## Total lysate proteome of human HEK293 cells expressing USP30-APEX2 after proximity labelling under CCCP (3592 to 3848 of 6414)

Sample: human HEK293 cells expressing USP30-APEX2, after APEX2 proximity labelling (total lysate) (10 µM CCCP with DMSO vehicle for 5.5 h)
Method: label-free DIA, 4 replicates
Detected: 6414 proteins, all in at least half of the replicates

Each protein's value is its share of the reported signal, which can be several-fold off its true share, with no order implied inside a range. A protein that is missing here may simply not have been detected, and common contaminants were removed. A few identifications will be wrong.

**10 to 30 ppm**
gene,protein id,name
ACY1,Q03154,Aminoacylase-1
AHCTF1,Q8WYP5,Protein ELYS
ALG3,Q92685,"Dol-P-Man:Man(5)GlcNAc(2)-PP-Dol alpha-1,3-mannosyltransferase"
ANAPC5,Q9UJX4,Anaphase-promoting complex subunit 5
ANKRD28,O15084,Serine/threonine-protein phosphatase 6 regulatory ankyrin repeat subunit A
ANKZF1,Q9H8Y5,tRNA endonuclease ANKZF1
APIP,Q96GX9,Methylthioribulose-1-phosphate dehydratase
APTX,Q7Z2E3,Aprataxin
ARFGAP3,Q9NP61,ADP-ribosylation factor GTPase-activating protein 3
ARHGEF12,Q9NZN5,Rho guanine nucleotide exchange factor 12
ARID2,Q68CP9,AT-rich interactive domain-containing protein 2
ARID3A,Q99856,AT-rich interactive domain-containing protein 3A
ARMCX3,Q9UH62,Armadillo repeat-containing X-linked protein 3
ASCC1,Q8N9N2,Activating signal cointegrator 1 complex subunit 1
ASF1B,Q9NVP2,Histone chaperone ASF1B
ATRX,P46100,Transcriptional regulator ATRX
AURKB,Q96GD4,Aurora kinase B
BAZ2A,Q9UIF9,Bromodomain adjacent to zinc finger domain protein 2A
BCL10,O95999,B-cell lymphoma/leukemia 10
BOD1L1,Q8NFC6,Biorientation of chromosomes in cell division protein 1-like 1
BORCS5,Q969J3,BLOC-1-related complex subunit 5
BPNT2,Q9NX62,"Golgi-resident adenosine 3',5'-bisphosphate 3'-phosphatase"
BRCC3,P46736,Lys-63-specific deubiquitinase BRCC36
BRD1,O95696,Bromodomain-containing protein 1
C5orf22,Q49AR2,UPF0489 protein C5orf22
C9orf78,Q9NZ63,Splicing factor C9orf78
CARNMT1,Q8N4J0,Carnosine N-methyltransferase
CBLB,Q13191,E3 ubiquitin-protein ligase CBL-B
CCDC174,Q6PII3,Coiled-coil domain-containing protein 174
CCDC25,Q86WR0,Coiled-coil domain-containing protein 25
CCDC93,Q567U6,Coiled-coil domain-containing protein 93
CDC40,O60508,Pre-mRNA-processing factor 17
CDCA8,Q53HL2,Borealin
CDK8,P49336,Cyclin-dependent kinase 8
CDKN2AIP,Q9NXV6,CDKN2A-interacting protein
CENPH,Q9H3R5,Centromere protein H
CEP250,Q9BV73,Centrosome-associated protein CEP250
CHCHD6,Q9BRQ6,MICOS complex subunit MIC25
CHEK1,O14757,Serine/threonine-protein kinase Chk1
CHMP6,Q96FZ7,Charged multivesicular body protein 6
CIAO2B,Q9Y3D0,Cytosolic iron-sulfur assembly component 2B
CIAO3,Q9H6Q4,Cytosolic iron-sulfur assembly component 3
CLIP1,P30622,CAP-Gly domain-containing linker protein 1
CNOT7,Q9UIV1,CCR4-NOT transcription complex subunit 7
COMMD4,Q9H0A8,COMM domain-containing protein 4
COMMD5,Q9GZQ3,COMM domain-containing protein 5
COMMD9,Q9P000,COMM domain-containing protein 9
CUEDC2,Q9H467,CUE domain-containing protein 2
CUSTOS,Q96C57,Protein CUSTOS
DACH1,Q9UI36,Dachshund homolog 1
DCAF16,Q9NXF7,DDB1- and CUL4-associated factor 16
DENND4C,Q5VZ89,DENN domain-containing protein 4C
DHRS3,O75911,Short-chain dehydrogenase/reductase 3
DHRS7B,Q6IAN0,Dehydrogenase/reductase SDR family member 7B
DHTKD1,Q96HY7,2-oxoadipate dehydrogenase complex component E1
DHX37,Q8IY37,Probable ATP-dependent RNA helicase DHX37
DIP2B,Q9P265,Disco-interacting protein 2 homolog B
DNAAF10,Q96MX6,Dynein axonemal assembly factor 10
DPAGT1,Q9H3H5,UDP-N-acetylglucosamine--dolichyl-phosphate N-acetylglucosaminephosphotransferase
DPH5,Q9H2P9,Diphthine methyl ester synthase
DYM,Q7RTS9,Dymeclin
EEF1AKMT4,P0DPD7,EEF1A lysine methyltransferase 4
EEFSEC,P57772,Selenocysteine-specific elongation factor
EGLN1,Q9GZT9,Egl nine homolog 1
EHBP1,Q8NDI1,EH domain-binding protein 1
EIPR1,Q53HC9,EARP and GARP complex-interacting protein 1
EMSY,Q7Z589,BRCA2-interacting transcriptional repressor EMSY
ENPP1,P22413,Ectonucleotide pyrophosphatase/phosphodiesterase family member 1
EP300,Q09472,Histone acetyltransferase p300
ERC1,Q8IUD2,ELKS/Rab6-interacting/CAST family member 1
ERCC6L,Q2NKX8,DNA excision repair protein ERCC-6-like
ETHE1,O95571,"Persulfide dioxygenase ETHE1, mitochondrial"
EYA3,Q99504,Protein phosphatase EYA3
F11R,Q9Y624,Junctional adhesion molecule A
FADS2,O95864,Acyl-CoA 6-desaturase
FAM177A1,Q8N128,Protein FAM177A1
FANCD2,Q9BXW9,Fanconi anemia group D2 protein
FHL3,Q13643,Four and a half LIM domains protein 3
FNBP4,Q8N3X1,Formin-binding protein 4
FOXRED2,Q8IWF2,FAD-dependent oxidoreductase domain-containing protein 2
FTSJ1,Q9UET6,tRNA (cytidine(32)/guanosine(34)-2'-O)-methyltransferase
GALNT7,Q86SF2,N-acetylgalactosaminyltransferase 7
GATD1,Q8NB37,Glutamine amidotransferase-like class 1 domain-containing protein 1
GCFC2,P16383,Intron Large complex component GCFC2
GCLM,P48507,Glutamate--cysteine ligase regulatory subunit
GNA13,Q14344,Guanine nucleotide-binding protein subunit alpha-13
GNAQ,P50148,Guanine nucleotide-binding protein G(q) subunit alpha
GNG5,P63218,Guanine nucleotide-binding protein G(I)/G(S)/G(O) subunit gamma-5
GOLGA3,Q08378,Golgin subfamily A member 3
GOSR1,O95249,Golgi SNAP receptor complex member 1
GPC3,P51654,Glypican-3
GPC4,O75487,Glypican-4
GPX4,P36969,Phospholipid hydroperoxide glutathione peroxidase GPX4
GRK2,P25098,Beta-adrenergic receptor kinase 1
HARS2,P49590,"Histidine--tRNA ligase, mitochondrial"
HERC2,O95714,E3 ubiquitin-protein ligase HERC2
HIF1AN,Q9NWT6,Hypoxia-inducible factor 1-alpha inhibitor
HIKESHI,Q53FT3,Protein Hikeshi
HLCS,P50747,Biotin--protein ligase
HOXB9,P17482,Homeobox protein Hox-B9
HS2ST1,Q7LGA3,Heparan sulfate 2-O-sulfotransferase 1
IER3IP1,Q9Y5U9,Immediate early response 3-interacting protein 1
IFT80,Q9P2H3,Intraflagellar transport protein 80 homolog
IMPA2,O14732,Inositol monophosphatase 2
INTS14,Q96SY0,Integrator complex subunit 14
ISOC2,Q96AB3,Isochorismatase domain-containing protein 2
ITSN1,Q15811,Intersectin-1
JUN,P05412,Transcription factor Jun
KCT2,Q8NC54,Keratinocyte-associated transmembrane protein 2
KDSR,Q06136,3-ketodihydrosphingosine reductase
KHDRBS3,O75525,"KH domain-containing, RNA-binding, signal transduction-associated protein 3"
KIF20A,O95235,Kinesin-like protein KIF20A
KIF2C,Q99661,Kinesin-like protein KIF2C
KIF3A,Q9Y496,Kinesin-like protein KIF3A
KLC4,Q9NSK0,Kinesin light chain 4
KLHDC4,Q8TBB5,Kelch domain-containing protein 4
KNSTRN,Q9Y448,Small kinetochore-associated protein
LAMB1,P07942,Laminin subunit beta-1
LIMS1,P48059,LIM and senescent cell antigen-like-containing domain protein 1
MAK16,Q9BXY0,Protein MAK16 homolog
MANBAL,Q9NQG1,Protein MANBAL
MAPK12,P53778,Mitogen-activated protein kinase 12
MAPKAPK2,P49137,MAP kinase-activated protein kinase 2
MAPKAPK3,Q16644,MAP kinase-activated protein kinase 3
MARK2,Q7KZI7,Serine/threonine-protein kinase MARK2
MECP2,P51608,Methyl-CpG-binding protein 2
METTL2A,Q96IZ6,tRNA N(3)-cytidine methyltransferase METTL2A
METTL9,Q9H1A3,Protein-L-histidine N-pros-methyltransferase
MICOS13,Q5XKP0,MICOS complex subunit MIC13
MKRN2,Q9H000,E3 ubiquitin-protein ligase makorin-2
MLH1,P40692,DNA mismatch repair protein Mlh1
MLLT11,Q13015,Protein AF1q
MNAT1,P51948,CDK-activating kinase assembly factor MAT1
MOB3A,Q96BX8,MOB kinase activator 3A
MORC2,Q9Y6X9,ATPase MORC2
MORC3,Q14149,MORC family CW-type zinc finger protein 3
MORF4L1,Q9UBU8,Mortality factor 4-like protein 1
MPRIP,Q6WCQ1,Myosin phosphatase Rho-interacting protein
MRM3,Q9HC36,"rRNA methyltransferase 3, mitochondrial"
MRPS11,P82912,Small ribosomal subunit protein uS11m
MYADM,Q96S97,Myeloid-associated differentiation marker
MYCBP,Q99417,c-Myc-binding protein
MYL6B,P14649,Myosin light chain 6B
MYO1E,Q12965,Unconventional myosin-Ie
NBEAL2,Q6ZNJ1,Neurobeachin-like protein 2
NCK2,O43639,Cytoplasmic protein NCK2
NDUFAF7,Q7L592,"Protein arginine methyltransferase NDUFAF7, mitochondrial"
NEK7,Q8TDX7,Serine/threonine-protein kinase Nek7
NMD3,Q96D46,60S ribosomal export protein NMD3
NOPCHAP1,Q8N5I9,NOP protein chaperone 1
NSMCE1,Q8WV22,Non-structural maintenance of chromosomes element 1 homolog
NSMCE3,Q96MG7,Non-structural maintenance of chromosomes element 3 homolog
NSRP1,Q9H0G5,Nuclear speckle splicing regulatory protein 1
NSUN5,Q96P11,28S rRNA (cytosine-C(5))-methyltransferase
NUB1,Q9Y5A7,NEDD8 ultimate buster 1
NUBPL,Q8TB37,Iron-sulfur cluster transfer protein NUBPL
NVL,O15381,Nuclear valosin-containing protein-like
OSBPL3,Q9H4L5,Oxysterol-binding protein-related protein 3
OTC,P00480,"Ornithine transcarbamylase, mitochondrial"
PALD1,Q9ULE6,Paladin
PARD3,Q8TEW0,Partitioning defective 3 homolog
PCF11,O94913,Pre-mRNA cleavage complex 2 protein Pcf11
PCK1,P35558,"Phosphoenolpyruvate carboxykinase, cytosolic [GTP]"
PDP1,Q9P0J1,"[Pyruvate dehydrogenase [acetyl-transferring]]-phosphatase 1, mitochondrial"
PHAF1,Q9BSU1,Phagosome assembly factor 1
PHC2,Q8IXK0,Polyhomeotic-like protein 2
PIGW,Q7Z7B1,Glucosaminyl-phosphatidylinositol-acyltransferase PIGW
PLCB3,Q01970,"1-phosphatidylinositol 4,5-bisphosphate phosphodiesterase beta-3"
PNISR,Q8TF01,Arginine/serine-rich protein PNISR
POLR3B,Q9NW08,DNA-directed RNA polymerase III subunit RPC2
POLR3D,P05423,DNA-directed RNA polymerase III subunit RPC4
PPIL2,Q13356,RING-type E3 ubiquitin-protein ligase PPIL2
PRKCD,Q05655,Protein kinase C delta type
PROSER2,Q86WR7,Proline and serine-rich protein 2
PRUNE1,Q86TP1,Exopolyphosphatase PRUNE1
PTPN13,Q12923,Tyrosine-protein phosphatase non-receptor type 13
PTPN23,Q9H3S7,Tyrosine-protein phosphatase non-receptor type 23
PXN,P49023,Paxillin
PYCR3,Q53H96,Pyrroline-5-carboxylate reductase 3
QRSL1,Q9H0R6,"Glutamyl-tRNA(Gln) amidotransferase subunit A, mitochondrial"
RAB12,Q6IQ22,Ras-related protein Rab-12
RAB31,Q13636,Ras-related protein Rab-31
RAB8B,Q92930,Ras-related protein Rab-8B
RABAC1,Q9UI14,Prenylated Rab acceptor protein 1
RABEP1,Q15276,Rab GTPase-binding effector protein 1
RABEPK,Q7Z6M1,Rab9 effector protein with kelch motifs
RAD18,Q9NS91,E3 ubiquitin-protein ligase RAD18
RANBP6,O60518,Ran-binding protein 6
RANBP9,Q96S59,Ran-binding protein 9
RBM38,Q9H0Z9,RNA-binding protein 38
RBPJ,Q06330,Recombining binding protein suppressor of hairless
RIOX2,Q8IUF8,Ribosomal oxygenase 2
RNGTT,O60942,mRNA-capping enzyme
RPAP1,Q9BWH6,RNA polymerase II-associated protein 1
RRP7A,Q9Y3A4,Ribosomal RNA-processing protein 7 homolog A
RWDD4,Q6NW29,RWD domain-containing protein 4
SAMD1,Q6SPF0,Sterile alpha motif domain-containing protein 1
SCAF11,Q99590,Protein SCAF11
SCARB1,Q8WTV0,Scavenger receptor class B member 1
SCRN2,Q96FV2,Secernin-2
SCRN3,Q0VDG4,Secernin-3
SEC14L2,O76054,SEC14-like protein 2
SEC61A2,Q9H9S3,Protein transport protein Sec61 subunit alpha isoform 2
SETD7,Q8WTS6,Histone-lysine N-methyltransferase SETD7
SFXN4,Q6P4A7,Sideroflexin-4
SIRT1,Q96EB6,NAD-dependent protein deacetylase sirtuin-1
SLC33A1,O00400,Acetyl-coenzyme A transporter 1
SLC35F6,Q8N357,Solute carrier family 35 member F6
SLC4A7,Q9Y6M7,Sodium bicarbonate cotransporter 3
SMYD5,Q6GMV2,Protein-lysine N-trimethyltransferase SMYD5
SPAST,Q9UBP0,Spastin
SPR,P35270,Sepiapterin reductase
SPTLC2,O15270,Serine palmitoyltransferase 2
SRGAP2,O75044,SLIT-ROBO Rho GTPase-activating protein 2
SSBP3,Q9BWW4,Single-stranded DNA-binding protein 3
SSBP4,Q9BWG4,Single-stranded DNA-binding protein 4
STEEP1,Q9H5V9,STING ER exit protein
STRIP1,Q5VSL9,Striatin-interacting protein 1
SUMF2,Q8NBJ7,Inactive C-alpha-formylglycine-generating enzyme 2
TAMM41,Q96BW9,"Phosphatidate cytidylyltransferase, mitochondrial"
TAP1,Q03518,Antigen peptide transporter 1
TAPBP,O15533,Tapasin
TBC1D10B,Q4KMP7,TBC1 domain family member 10B
TBC1D23,Q9NUY8,TBC1 domain family member 23
TBC1D24,Q9ULP9,TBC1 domain family member 24
TBC1D4,O60343,TBC1 domain family member 4
TCF20,Q9UGU0,Transcription factor 20
TFAP2A,P05549,Transcription factor AP-2-alpha
TJP1,Q07157,Tight junction protein 1
TMEM165,Q9HC07,Putative divalent cation/proton antiporter TMEM165
TOR1A,O14656,Torsin-1A
TPD52L1,Q16890,Tumor protein D53
TRAF2,Q12933,TNF receptor-associated factor 2
TRAPPC2/TRAPPC2B,P0DI81,Trafficking protein particle complex subunit 2
TRIM26,Q12899,Tripartite motif-containing protein 26
TRIOBP,Q9H2D6,TRIO and F-actin-binding protein
TRMT5,Q32P41,tRNA (guanine(37)-N(1))-methyltransferase
TSEN34,Q9BSV6,tRNA-splicing endonuclease subunit Sen34
UBAC2,Q8NBM4,Ubiquitin-associated domain-containing protein 2
UBE4B,O95155,Ubiquitin conjugation factor E4 B
UNC119,Q13432,Protein unc-119 homolog A
UNG,P13051,Uracil-DNA glycosylase
UPF2,Q9HAU5,Regulator of nonsense transcripts 2
USP17L3/USP17L5/USP17L15/…,A6NCW0,Ubiquitin carboxyl-terminal hydrolase 17-like protein 3
VASP,P50552,Vasodilator-stimulated phosphoprotein
VPS28,Q9UK41,Vacuolar protein sorting-associated protein 28 homolog
VPS53,Q5VIR6,Vacuolar protein sorting-associated protein 53 homolog
WASHC4,Q2M389,WASH complex subunit 4
WDR4,P57081,tRNA (guanine-N(7)-)-methyltransferase non-catalytic subunit WDR4
WDR74,Q6RFH5,WD repeat-containing protein 74
WNK3,Q9BYP7,Serine/threonine-protein kinase WNK3
YIPF3,Q9GZM5,Protein YIPF3
YJU2,Q9BW85,Splicing factor YJU2
ZBTB10,Q96DT7,Zinc finger and BTB domain-containing protein 10
ZMYM3,Q14202,Zinc finger MYM-type protein 3
ZNF318,Q5VUA4,Zinc finger protein 318
ZNF768,Q9H5H4,Zinc finger protein 768